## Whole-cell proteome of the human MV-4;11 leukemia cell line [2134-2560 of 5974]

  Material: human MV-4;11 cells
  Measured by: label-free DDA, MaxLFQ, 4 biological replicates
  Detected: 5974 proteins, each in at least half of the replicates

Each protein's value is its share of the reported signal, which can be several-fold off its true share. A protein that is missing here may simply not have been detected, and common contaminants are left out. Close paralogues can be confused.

Protein THEM6 (THEM6): 61 ppm; Carboxypeptidase D (CPD): 61 ppm; Proteasome subunit beta type-10 (PSMB10): 61 ppm; Double-stranded RNA-binding protein Staufen homolog 1 (STAU1): 61 ppm; Actin-histidine N-methyltransferase (SETD3): 61 ppm; Peroxisomal acyl-coenzyme A oxidase 1 (ACOX1): 61 ppm; Protein disulfide-isomerase A5 (PDIA5): 61 ppm; DNA damage-binding protein 2 (DDB2): 61 ppm; Synaptobrevin homolog YKT6 (YKT6): 61 ppm; Interferon regulatory factor 3 (IRF3): 60 ppm; Nuclear receptor coactivator 5 (NCOA5): 60 ppm; Ubiquitin conjugation factor E4 A (UBE4A): 60 ppm; Protein SCO2 homolog, mitochondrial (SCO2): 60 ppm; Thymocyte nuclear protein 1 (THYN1): 60 ppm; Tyrosine-protein phosphatase non-receptor type 12 (PTPN12): 60 ppm; Protein NipSnap homolog 2 (NIPSNAP2): 60 ppm; Small acidic protein (SMAP): 60 ppm; Nucleoporin SEH1 (SEH1L): 60 ppm; Epoxide hydrolase 1 (EPHX1): 60 ppm; Differentially expressed in FDCP 6 homolog (DEF6): 60 ppm; Large ribosomal subunit protein bL19m (MRPL19): 60 ppm; U3 small nucleolar RNA-associated protein 15 homolog (UTP15): 60 ppm.
Polyadenylate-binding protein-interacting protein 1 (PAIP1): 60 ppm; NADH dehydrogenase [ubiquinone] iron-sulfur protein 4, mitochondrial (NDUFS4): 60 ppm; DNA-directed RNA polymerase I subunit RPA49 (POLR1E): 60 ppm; Ragulator complex protein LAMTOR1 (LAMTOR1): 60 ppm; Telomeric repeat-binding factor 2-interacting protein 1 (TERF2IP): 60 ppm; 5'-3' exonuclease PLD4 (PLD4): 60 ppm; MAP kinase-activated protein kinase 2 (MAPKAPK2): 60 ppm; Negative elongation factor B (NELFB): 59 ppm; KRR1 small subunit processome component homolog (KRR1): 59 ppm; Chromobox protein homolog 1 (CBX1): 59 ppm; NEDD8 ubiquitin like modifier (NEDD8): 59 ppm; Solute carrier family 2, facilitated glucose transporter member 1 (SLC2A1): 59 ppm; Mitochondrial inner membrane protein OXA1L (OXA1L): 59 ppm; Interferon-inducible double-stranded RNA-dependent protein kinase activator A (PRKRA): 59 ppm; Jupiter microtubule associated homolog 2 (JPT2): 59 ppm; Nucleolar protein 11 (NOL11): 59 ppm; CD99 antigen (CD99): 59 ppm; EKC/KEOPS complex subunit TP53RK (TP53RK): 59 ppm; Raftlin (RFTN1): 59 ppm; WD repeat-containing protein 75 (WDR75): 59 ppm; Ran-binding protein 9 (RANBP9): 59 ppm; Rabankyrin-5 (ANKFY1): 59 ppm.
PRA1 family protein 3 (ARL6IP5): 59 ppm; Exocyst complex component 2 (EXOC2): 59 ppm; pre-mRNA 3' end processing protein WDR33 (WDR33): 59 ppm; Phosphatidylinositol 4-kinase alpha (PI4KA): 59 ppm; Exocyst complex component 5 (EXOC5): 58 ppm; Sphingomyelin phosphodiesterase 4 (SMPD4): 58 ppm; Pumilio homolog 1 (PUM1): 58 ppm; Apoptotic protease-activating factor 1 (APAF1): 58 ppm; SLIT-ROBO Rho GTPase-activating protein 2 (SRGAP2): 58 ppm; Ribulose-phosphate 3-epimerase (RPE): 58 ppm; Small ribosomal subunit protein uS2m (MRPS2): 58 ppm; MICOS complex subunit MIC13 (MICOS13): 58 ppm; Phosphoribosyl pyrophosphate synthase-associated protein 2 (PRPSAP2): 58 ppm; NADH dehydrogenase [ubiquinone] 1 beta subcomplex subunit 6 (NDUFB6): 58 ppm; WD repeat-containing protein 26 (WDR26): 58 ppm; Large ribosomal subunit protein mL53 (MRPL53): 58 ppm; Zinc finger CCCH domain-containing protein 14 (ZC3H14): 58 ppm; Oxidized purine nucleoside triphosphate hydrolase (NUDT1): 58 ppm; 2-hydroxyacyl-CoA lyase 2 (ILVBL): 58 ppm; Syntaxin-4 (STX4): 58 ppm; Serine palmitoyltransferase 2 (SPTLC2): 58 ppm; GMP reductase 2 (GMPR2): 58 ppm.
Lysosomal protective protein (CTSA): 58 ppm; Nucleolar GTP-binding protein 2 (GNL2): 58 ppm; Crooked neck-like protein 1 (CRNKL1): 58 ppm; Protein KRI1 homolog (KRI1): 58 ppm; Leukocyte-associated immunoglobulin-like receptor 1 (LAIR1): 58 ppm; Cullin-4B (CUL4B): 58 ppm; Serine/threonine-protein phosphatase 2A 56 kDa regulatory subunit delta isoform (PPP2R5D): 58 ppm; Transmembrane protein 214 (TMEM214): 58 ppm; Large ribosomal subunit protein uL15m (MRPL15): 57 ppm; Unconventional myosin-IXb (MYO9B): 57 ppm; Ornithine aminotransferase, mitochondrial (OAT): 57 ppm; FK506-binding protein 15 (FKBP15): 57 ppm; MAP7 domain-containing protein 1 (MAP7D1): 57 ppm; Dual E2 ubiquitin-conjugating enzyme/E3 ubiquitin-protein ligase BIRC6 (BIRC6): 57 ppm; Monocarboxylate transporter 1 (SLC16A1): 57 ppm; Secretory carrier-associated membrane protein 1 (SCAMP1): 57 ppm; Docking protein 3 (DOK3): 57 ppm; Serine/threonine-protein kinase PRP4 homolog (PRP4K): 57 ppm; Diacylglycerol kinase zeta (DGKZ): 57 ppm; Probable ATP-dependent RNA helicase DDX47 (DDX47): 57 ppm; Quinone oxidoreductase (CRYZ): 57 ppm; 7-dehydrocholesterol reductase (DHCR7): 57 ppm.
Melanoma inhibitory activity protein 2 (MIA2): 57 ppm; Ras-related protein Rab-5B (RAB5B): 57 ppm; Mannose-1-phosphate guanylyltransferase regulatory subunit alpha (GMPPA): 57 ppm; Astrocytic phosphoprotein PEA-15 (PEA15): 57 ppm; PCI domain-containing protein 2 (PCID2): 57 ppm; ATP-dependent DNA/RNA helicase DHX36 (DHX36): 56 ppm; COP9 signalosome complex subunit 6 (COPS6): 56 ppm; Signal transducer and activator of transcription 5A (STAT5A): 56 ppm; Protein transport protein Sec23A (SEC23A): 56 ppm; General transcription factor 3C polypeptide 1 (GTF3C1): 56 ppm; Dolichyl-diphosphooligosaccharide--protein glycosyltransferase subunit MAGT1 (MAGT1): 56 ppm; Small ribosomal subunit protein mS23 (MRPS23): 56 ppm; Acetyl-coenzyme A synthetase, cytoplasmic (ACSS2): 56 ppm; Transmembrane emp24 domain-containing protein 7 (TMED7/TICAM2): 56 ppm; Large ribosomal subunit protein mL65 (MRPS30): 56 ppm; PALM2-AKAP2 fusion protein (PALM2AKAP2): 56 ppm; Regulation of nuclear pre-mRNA domain-containing protein 2 (RPRD2): 56 ppm; Large ribosomal subunit protein uL13m (MRPL13): 56 ppm; Protein MIX23 (MIX23): 56 ppm; General transcription factor IIF subunit 1 (GTF2F1): 56 ppm; SWI/SNF-related matrix-associated actin-dependent regulator of chromatin subfamily A member 2 (SMARCA2): 56 ppm; NADH dehydrogenase [ubiquinone] iron-sulfur protein 8, mitochondrial (NDUFS8): 56 ppm.
Trans-Golgi network integral membrane protein 2 (TGOLN2): 56 ppm; Msx2-interacting protein (SPEN): 56 ppm; Cytokine-like nuclear factor N-PAC (GLYR1): 56 ppm; Ubiquitin-conjugating enzyme E2 variant 2 (UBE2V2): 56 ppm; Nucleoporin p58/p45 (NUP58): 56 ppm; Serine/threonine-protein phosphatase 4 regulatory subunit 2 (PPP4R2): 56 ppm; Ribosomal protein S6 kinase alpha-4 (RPS6KA4): 55 ppm; Bromodomain-containing protein 3 (BRD3): 55 ppm; Thyroid receptor-interacting protein 6 (TRIP6): 55 ppm; Ubiquitin-like modifier-activating enzyme ATG7 (ATG7): 55 ppm; CCR4-NOT transcription complex subunit 9 (CNOT9): 55 ppm; Mitochondrial peptide methionine sulfoxide reductase (MSRA): 55 ppm; RNA-binding protein 6 (RBM6): 55 ppm; CD63 antigen (CD63): 55 ppm; Malignant T-cell-amplified sequence 1 (MCTS1): 55 ppm; Dr1-associated corepressor (DRAP1): 55 ppm; Proteasome activator complex subunit 4 (PSME4): 55 ppm; Actin-related protein 2/3 complex subunit 1A (ARPC1A): 55 ppm; Large ribosomal subunit protein mL49 (MRPL49): 55 ppm; Superkiller complex protein 2 (SKIC2): 55 ppm; Interferon-stimulated 20 kDa exonuclease-like 2 (ISG20L2): 55 ppm; Protein virilizer homolog (VIRMA): 55 ppm.
FAS-associated factor 1 (FAF1): 55 ppm; SR-related and CTD-associated factor 4 (SCAF4): 55 ppm; ADP-ribosylation factor 6 (ARF6): 55 ppm; mRNA cap guanine-N(7) methyltransferase (RNMT): 55 ppm; UPF0598 protein C8orf82 (C8orf82): 55 ppm; YTH domain-containing protein 1 (YTHDC1): 55 ppm; Membrane-associated progesterone receptor component 1 (PGRMC1): 55 ppm; Ribonuclease P protein subunit p30 (RPP30): 55 ppm; Large ribosomal subunit protein mL45 (MRPL45): 55 ppm; NF-kappa-B essential modulator (IKBKG): 55 ppm; Large ribosomal subunit protein mL44 (MRPL44): 55 ppm; Glutathione S-transferase LANCL1 (LANCL1): 55 ppm; Integrator complex subunit 1 (INTS1): 55 ppm; tRNA (guanine(27)-N(2))-dimethyltransferase (TRMT1L): 55 ppm; Glutamyl-tRNA(Gln) amidotransferase subunit C, mitochondrial (H0YIV9): 55 ppm; Cysteine desulfurase (NFS1): 55 ppm; DNA-directed RNA polymerases I and III subunit RPAC1 (POLR1C): 54 ppm; Tubulin alpha-1C chain (TUBA1C): 54 ppm; Guanine nucleotide-binding protein subunit alpha-13 (GNA13): 54 ppm; PX domain-containing protein kinase-like protein (PXK): 54 ppm; Kynurenine--oxoglutarate transaminase 3 (KYAT3): 54 ppm; Nucleoporin NUP35 (NUP35): 54 ppm.
Abl interactor 1 (ABI1): 54 ppm; STAM-binding protein (STAMBP): 54 ppm; Transmembrane protein 33 (TMEM33): 54 ppm; Ribosomal RNA-processing protein 7 homolog A (RRP7A): 54 ppm; V-type proton ATPase 116 kDa subunit a 3 (TCIRG1): 54 ppm; E3 ubiquitin-protein ligase ZNF598 (ZNF598): 54 ppm; DDB1- and CUL4-associated factor 7 (DCAF7): 54 ppm; Glucocorticoid receptor (NR3C1): 54 ppm; Membrane-associated progesterone receptor component 2 (PGRMC2): 54 ppm; Deoxyribose-phosphate aldolase (DERA): 54 ppm; Zinc finger CCCH domain-containing protein 18 (ZC3H18): 54 ppm; ATP-binding cassette sub-family D member 3 (ABCD3): 54 ppm; Double-stranded RNA-binding protein Staufen homolog 2 (STAU2): 54 ppm; Guanine nucleotide-binding protein G(i) subunit alpha-3 (GNAI3): 54 ppm; Ubiquitin carboxyl-terminal hydrolase 11 (USP11): 54 ppm; HLA class I histocompatibility antigen, B alpha chain (HLA-B): 54 ppm; Alanine aminotransferase 2 (GPT2): 54 ppm; Trafficking protein particle complex subunit 8 (TRAPPC8): 54 ppm; CDK5 regulatory subunit-associated protein 3 (CDK5RAP3): 54 ppm; U3 small nucleolar RNA-associated protein 4 homolog (UTP4): 54 ppm; Serine/arginine-rich splicing factor 4 (SRSF4): 54 ppm; N(6)-adenosine-methyltransferase catalytic subunit METTL3 (METTL3): 54 ppm.
Peptidyl-prolyl cis-trans isomerase-like 1 (PPIL1): 54 ppm; Geranylgeranyl transferase type-2 subunit alpha (RABGGTA): 54 ppm; U6 snRNA-associated Sm-like protein LSm3 (LSM3): 53 ppm; ATP-dependent zinc metalloprotease YME1L1 (YME1L1): 53 ppm; CMRF35-like molecule 8 (CD300A): 53 ppm; Major facilitator superfamily domain-containing protein 10 (MFSD10): 53 ppm; (E3-independent) E2 ubiquitin-conjugating enzyme (UBE2O): 53 ppm; Pentatricopeptide repeat-containing protein 1, mitochondrial (PTCD1): 53 ppm; 60S ribosome subunit biogenesis protein NIP7 homolog (NIP7): 53 ppm; Peptidyl-prolyl cis-trans isomerase-like 4 (PPIL4): 53 ppm; Docking protein 2 (DOK2): 53 ppm; Histone chaperone ASF1B (ASF1B): 53 ppm; Toll-like receptor 2 (TLR2): 53 ppm; Protein PRRC1 (PRRC1): 53 ppm; Telomere length regulation protein TEL2 homolog (TELO2): 53 ppm; Cullin-5 (CUL5): 53 ppm; WD repeat-containing protein 74 (WDR74): 53 ppm; sn-1-specific diacylglycerol lipase ABHD11 (ABHD11): 53 ppm; Ras-related protein Rab-32 (RAB32): 53 ppm; Corrinoid adenosyltransferase MMAB (MMAB): 53 ppm; Urokinase plasminogen activator surface receptor (PLAUR): 52 ppm; Chromodomain-helicase-DNA-binding protein 1 (CHD1): 52 ppm.
Acetoacetyl-CoA synthetase (AACS): 52 ppm; Alanine--tRNA ligase, mitochondrial (AARS2): 52 ppm; Histamine N-methyltransferase (HNMT): 52 ppm; TP53-binding protein 1 (TP53BP1): 52 ppm; Aspartyl/asparaginyl beta-hydroxylase (ASPH): 52 ppm; Translocon-associated protein subunit gamma (SSR3): 52 ppm; Ribosomal biogenesis protein LAS1L (LAS1L): 52 ppm; Regulator of MON1-CCZ1 complex (RMC1): 52 ppm; Vesicle-associated membrane protein-associated protein B/C (VAPB): 52 ppm; Transmembrane protein 205 (TMEM205): 52 ppm; Exosome complex component MTR3 (EXOSC6): 52 ppm; RNA-binding protein 12B (RBM12B): 52 ppm; Phosphoinositide 3-kinase regulatory subunit 4 (PIK3R4): 52 ppm; Bone marrow stromal antigen 2 (BST2): 52 ppm; Transmembrane emp24 domain-containing protein 3 (TMED3): 52 ppm; Cathepsin G (CTSG): 52 ppm; C-terminal-binding protein 2 (CTBP2): 52 ppm; MAP kinase-activated protein kinase 3 (MAPKAPK3): 52 ppm; DNA-directed RNA polymerase I subunit RPA2 (POLR1B): 52 ppm; Inactive C-alpha-formylglycine-generating enzyme 2 (SUMF2): 52 ppm; AMP deaminase 2 (AMPD2): 52 ppm; IST1 homolog (IST1): 52 ppm.
Translation machinery-associated protein 16 (TMA16): 51 ppm; Signal transducer and activator of transcription 6 (STAT6): 51 ppm; Receptor-type tyrosine-protein phosphatase eta (PTPRJ): 51 ppm; Zinc finger ZZ-type and EF-hand domain-containing protein 1 (ZZEF1): 51 ppm; Cytochrome c oxidase subunit 3 (MT-CO3): 51 ppm; Runt-related transcription factor 1 (RUNX1): 51 ppm; 60S ribosomal export protein NMD3 (NMD3): 51 ppm; Bifunctional polynucleotide phosphatase/kinase (PNKP): 51 ppm; Azurocidin (AZU1): 51 ppm; Vacuolar protein-sorting-associated protein 25 (VPS25): 51 ppm; Calcium load-activated calcium channel (TMCO1): 51 ppm; Large ribosomal subunit protein uL11m (MRPL11): 51 ppm; tRNA (guanosine(18)-2'-O)-methyltransferase TARBP1 (TARBP1): 51 ppm; GDP-mannose 4,6 dehydratase (GMDS): 51 ppm; Importin subunit alpha-7 (KPNA6): 51 ppm; Histone-lysine N-methyltransferase NSD3 (NSD3): 51 ppm; Dynein light chain roadblock-type 1 (DYNLRB1): 51 ppm; E3 ubiquitin-protein ligase RNF126 (RNF126): 51 ppm; Golgi resident protein GCP60 (ACBD3): 51 ppm; Regulator of microtubule dynamics protein 1 (RMDN1): 51 ppm; Zinc finger protein 516 (ZNF516): 51 ppm; Protein AATF (AATF): 50 ppm.
Protein kinase C beta type (PRKCB): 50 ppm; Ferritin heavy chain (FTH1): 50 ppm; Transcriptional repressor p66-beta (GATAD2B): 50 ppm; Saccharopine dehydrogenase-like oxidoreductase (SCCPDH): 50 ppm; Tuftelin-interacting protein 11 (TFIP11): 50 ppm; Integrator complex subunit 13 (INTS13): 50 ppm; Protein Wiz (WIZ): 50 ppm; Large ribosomal subunit protein bL9m (MRPL9): 50 ppm; Mitogen-activated protein kinase kinase kinase kinase 4 (MAP4K4): 50 ppm; Charged multivesicular body protein 1a (CHMP1A): 50 ppm; Protein Hook homolog 3 (HOOK3): 50 ppm; NADH dehydrogenase [ubiquinone] 1 alpha subcomplex subunit 2 (NDUFA2): 50 ppm; Rho GTPase-activating protein 30 (ARHGAP30): 50 ppm; Focadhesin (FOCAD): 50 ppm; ATP-binding cassette sub-family F member 3 (ABCF3): 50 ppm; Forkhead box protein K1 (FOXK1): 50 ppm; Exocyst complex component 7 (EXOC7): 49 ppm; PSME3-interacting protein (PSME3IP1): 49 ppm; Mitochondrial import inner membrane translocase subunit Tim10 (TIMM10): 49 ppm; Trafficking protein particle complex subunit 3 (TRAPPC3): 49 ppm; Threonine--tRNA ligase, mitochondrial (TARS2): 49 ppm; Tubulin beta-4A chain (TUBB4A): 49 ppm.
Myeloid cell surface antigen CD33 (CD33): 49 ppm; Rab GTPase-binding effector protein 1 (RABEP1): 49 ppm; Regulation of nuclear pre-mRNA domain-containing protein 1A (RPRD1A): 49 ppm; Gephyrin (GPHN): 49 ppm; Gamma-soluble NSF attachment protein (NAPG): 49 ppm; Calcium/calmodulin-dependent protein kinase type II subunit delta (CAMK2D): 49 ppm; Probable ATP-dependent RNA helicase DDX10 (DDX10): 49 ppm; Translation initiation factor eIF2B subunit epsilon (EIF2B5): 49 ppm; Protein 4.1 (EPB41): 49 ppm; GA-binding protein alpha chain (GABPA): 49 ppm; THO complex subunit 6 (THOC6): 49 ppm; Probable helicase senataxin (SETX): 49 ppm; G-patch domain and KOW motifs-containing protein (GPKOW): 49 ppm; Translation initiation factor eIF2B subunit delta (EIF2B4): 49 ppm; CCR4-NOT transcription complex subunit 3 (CNOT3): 49 ppm; Protein phosphatase 1F (PPM1F): 49 ppm; Mannose-1-phosphate guanylyltransferase catalytic subunit beta (GMPPB): 49 ppm; DNA-binding protein SATB2 (SATB2): 49 ppm; Small ribosomal subunit protein bS16m (MRPS16): 49 ppm; Uridine-cytidine kinase 2 (UCK2): 49 ppm; N-myc-interactor (NMI): 49 ppm; Transforming growth factor beta-1 proprotein (TGFB1): 49 ppm.
DNA polymerase delta subunit 4 (POLD4): 49 ppm; Megakaryocyte-associated tyrosine-protein kinase (MATK): 49 ppm; Inositol 1,4,5-triphosphate receptor associated 2 (IRAG2): 49 ppm; DNA repair protein complementing XP-C cells (XPC): 49 ppm; Small ribosomal subunit protein mS34 (MRPS34): 49 ppm; GDP-fucose protein O-fucosyltransferase 1 (POFUT1): 49 ppm; Testis-expressed protein 10 (TEX10): 49 ppm; PHD and RING finger domain-containing protein 1 (PHRF1): 49 ppm; Epsin-1 (EPN1): 49 ppm; Pre-mRNA-splicing factor 38B (PRPF38B): 49 ppm; Remodeling and spacing factor 1 (RSF1): 48 ppm; Neutrophil cytosol factor 4 (NCF4): 48 ppm; Propionyl-CoA carboxylase alpha chain, mitochondrial (PCCA): 48 ppm; Endoplasmic reticulum aminopeptidase 1 (ERAP1): 48 ppm; Rab GTPase-binding effector protein 2 (RABEP2): 48 ppm; Coiled-coil domain-containing protein 9 (CCDC9): 48 ppm; Probable cysteine--tRNA ligase, mitochondrial (CARS2): 48 ppm; Angio-associated migratory cell protein (AAMP): 48 ppm; Vacuolar protein sorting-associated protein 11 homolog (VPS11): 48 ppm; Probable E3 ubiquitin-protein ligase HERC4 (HERC4): 48 ppm; Mitochondrial intermediate peptidase (MIPEP): 48 ppm; 3-hydroxyisobutyrate dehydrogenase, mitochondrial (HIBADH): 48 ppm.
Ferrochelatase, mitochondrial (FECH): 48 ppm; Spliceosome-associated protein CWC15 homolog (CWC15): 48 ppm; Putative hydrolase DDAH2 (DDAH2): 48 ppm; Protein FAM136A (FAM136A): 48 ppm; Protein SDA1 homolog (SDAD1): 48 ppm; Phosphomannomutase 2 (PMM2): 48 ppm; Ubiquitin carboxyl-terminal hydrolase 47 (USP47): 48 ppm; U6 snRNA-associated Sm-like protein LSm2 (LSM2): 48 ppm; Sepiapterin reductase (SPR): 48 ppm; Nesprin-1 (SYNE1): 48 ppm; Coiled-coil domain-containing protein 12 (CCDC12): 48 ppm; V-type proton ATPase 116 kDa subunit a 2 (ATP6V0A2): 48 ppm; THUMP domain-containing protein 1 (THUMPD1): 48 ppm; P-selectin glycoprotein ligand 1 (SELPLG): 48 ppm; Suppressor of SWI4 1 homolog (PPAN): 48 ppm; Zinc finger protein 185 (ZNF185): 48 ppm; Tonsoku-like protein (TONSL): 48 ppm; F5H0B0: 48 ppm; Dimethyladenosine transferase (DIMT1): 48 ppm; BRISC complex subunit Abraxas 2 (ABRAXAS2): 47 ppm; Very-long-chain (3R)-3-hydroxyacyl-CoA dehydratase 3 (HACD3): 47 ppm; Nucleoporin Nup37 (NUP37): 47 ppm.
Signal transducing adapter molecule 1 (STAM): 47 ppm; Atlastin-2 (ATL2): 47 ppm; E3 ubiquitin-protein ligase HERC2 (HERC2): 47 ppm; Voltage-gated hydrogen channel 1 (HVCN1): 47 ppm; Ubiquitin-like protein 5 (UBL5): 47 ppm; General transcription factor 3C polypeptide 4 (GTF3C4): 47 ppm; Testis-expressed protein 264 (TEX264): 47 ppm; Synaptogyrin-2 (SYNGR2): 47 ppm; Protein argonaute-2 (AGO2): 47 ppm; BRISC and BRCA1-A complex member 2 (BABAM2): 47 ppm; Large ribosomal subunit protein mL50 (MRPL50): 47 ppm; Atypical kinase COQ8A, mitochondrial (COQ8A): 47 ppm; Charged multivesicular body protein 2a (CHMP2A): 47 ppm; 5'-AMP-activated protein kinase catalytic subunit alpha-1 (PRKAA1): 47 ppm; Elongator complex protein 3 (ELP3): 47 ppm; ATPase family gene 2 protein homolog A (AFG2A): 47 ppm; Caspase-2 (CASP2): 47 ppm; Translocation protein SEC62 (SEC62): 47 ppm; NADH dehydrogenase [ubiquinone] 1 alpha subcomplex assembly factor 4 (NDUFAF4): 47 ppm; Guanine nucleotide-binding protein-like 1 (GNL1): 47 ppm; Malonate--CoA ligase ACSF3, mitochondrial (ACSF3): 47 ppm; Probable ATP-dependent RNA helicase DHX37 (DHX37): 47 ppm.
RAC-alpha serine/threonine-protein kinase (AKT1): 47 ppm; Large ribosomal subunit protein uL4m (MRPL4): 47 ppm; Glomulin (GLMN): 47 ppm; Mitochondrial thiamine pyrophosphate carrier (SLC25A19): 47 ppm; N-alpha-acetyltransferase 25, NatB auxiliary subunit (NAA25): 47 ppm; Calcineurin B homologous protein 3 (TESC): 47 ppm; 182 kDa tankyrase-1-binding protein (TNKS1BP1): 47 ppm; Nucleosome-remodeling factor subunit BPTF (BPTF): 46 ppm; tRNA (guanine(6)-N(2))-methyltransferase THUMP3 (THUMPD3): 46 ppm; Ceramide transfer protein (CERT1): 46 ppm; Ras-related protein Ral-A (RALA): 46 ppm; Epithelial membrane protein 3 (EMP3): 46 ppm; Stearoyl-CoA desaturase (SCD): 46 ppm; Condensin-2 complex subunit D3 (NCAPD3): 46 ppm; LRP chaperone MESD (MESD): 46 ppm; Isocitrate dehydrogenase [NAD] subunit gamma, mitochondrial (IDH3G): 46 ppm; PHD finger protein 6 (PHF6): 46 ppm; Replication termination factor 2 (RTF2): 46 ppm; Aladin (AAAS): 46 ppm; Cytochrome c oxidase assembly factor 4 homolog, mitochondrial (COA4): 46 ppm; RNA polymerase II subunit A C-terminal domain phosphatase SSU72 (SSU72): 46 ppm; DNA polymerase epsilon subunit 3 (POLE3): 46 ppm.
Phosphoglucomutase-1 (PGM1): 46 ppm; Diphosphomevalonate decarboxylase (MVD): 46 ppm; DCN1-like protein 1 (DCUN1D1): 46 ppm; NADH dehydrogenase [ubiquinone] 1 beta subcomplex subunit 7 (NDUFB7): 46 ppm; Zinc finger and BTB domain-containing protein 7A (ZBTB7A): 46 ppm; Exosome complex component RRP45 (EXOSC9): 46 ppm; Centromere protein F (CENPF): 46 ppm; Large ribosomal subunit protein mL62 (MRPL58): 46 ppm; DNA primase small subunit (PRIM1): 46 ppm; Linker for activation of T-cells family member 2 (LAT2): 46 ppm; 1-acyl-sn-glycerol-3-phosphate acyltransferase epsilon (AGPAT5): 46 ppm; Protein FAM50A (FAM50A): 46 ppm; Histone-lysine N-methyltransferase 2C (KMT2C): 46 ppm; DNA polymerase alpha catalytic subunit (POLA1): 46 ppm; BPTF-associated chromatin complex component 1 (BACC1): 46 ppm; E3 ubiquitin-protein ligase RNF114 (RNF114): 46 ppm; E3 ubiquitin-protein ligase TRIM33 (TRIM33): 46 ppm; Protein LSM12 (LSM12): 46 ppm; Interferon regulatory factor 8 (IRF8): 46 ppm; Transmembrane emp24 domain-containing protein 4 (TMED4): 46 ppm; Ribosome maturation protein SBDS (SBDS): 45 ppm; NADH dehydrogenase [ubiquinone] 1 beta subcomplex subunit 5, mitochondrial (NDUFB5): 45 ppm.
Choline-phosphate cytidylyltransferase A (PCYT1A): 45 ppm; Huntingtin (HTT): 45 ppm; Transducin-like enhancer protein 3 (TLE3): 45 ppm; Large ribosomal subunit protein uL29m (MRPL47): 45 ppm; Protein CIP2A (CIP2A): 45 ppm; Probable ATP-dependent RNA helicase DDX41 (DDX41): 45 ppm; Zinc finger C3HC-type protein 1 (ZC3HC1): 45 ppm; Kinesin-like protein KIF15 (KIF15): 45 ppm; Lipid droplet-regulating VLDL assembly factor AUP1 (AUP1): 45 ppm; Protein S100-A10 (S100A10): 45 ppm; Protein NDRG3 (NDRG3): 45 ppm; Cyclin-T1 (CCNT1): 45 ppm; Enhancer of mRNA-decapping protein 3 (EDC3): 45 ppm; Synaptophysin-like protein 1 (SYPL1): 45 ppm; Kelch-like ECH-associated protein 1 (KEAP1): 45 ppm; Girdin (CCDC88A): 45 ppm; RNA-binding protein 34 (RBM34): 45 ppm; Rho guanine nucleotide exchange factor 7 (ARHGEF7): 45 ppm; Eukaryotic translation initiation factor 4 gamma 3 (EIF4G3): 45 ppm; Casein kinase I isoform alpha (CSNK1A1/CSNK1A1L): 45 ppm; Rho GTPase-activating protein 15 (ARHGAP15): 45 ppm; DDB1- and CUL4-associated factor 13 (DCAF13): 45 ppm.
RNA-binding protein 42 (RBM42): 45 ppm; Oxaloacetate tautomerase FAHD2A, mitochondrial (FAHD2A): 45 ppm; Rab-like protein 6 (RABL6): 45 ppm; Transformer-2 protein homolog alpha (TRA2A): 45 ppm; Pre-mRNA-splicing factor 38A (PRPF38A): 45 ppm; NADH dehydrogenase [ubiquinone] iron-sulfur protein 5 (NDUFS5): 45 ppm; Anaphase-promoting complex subunit 1 (ANAPC1): 45 ppm; Bifunctional heparan sulfate N-deacetylase/N-sulfotransferase 1 (NDST1): 45 ppm; Leukocyte immunoglobulin-like receptor subfamily B member 4 (LILRB4): 45 ppm.